PA5229 (EVE domain-containing protein) in Pseudomonas aeruginosa [Q9HTW1]

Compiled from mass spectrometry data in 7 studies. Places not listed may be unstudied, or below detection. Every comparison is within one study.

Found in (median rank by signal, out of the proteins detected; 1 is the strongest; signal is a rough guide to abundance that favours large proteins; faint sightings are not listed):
- cultured cells [#1300 of 2800 (7 studies, 750 to 1600)]

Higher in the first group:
- 10 µM D3 vs DMSO — Pseudomonas aeruginosa PAO1 cells — 1.6× (n=4)

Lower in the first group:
- piperacillin (4 h) vs untreated 4 h control — Pseudomonas aeruginosa clinical isolate LESB58 grown in cation-adjusted Mueller-Hinton broth — 1.7× (n=4)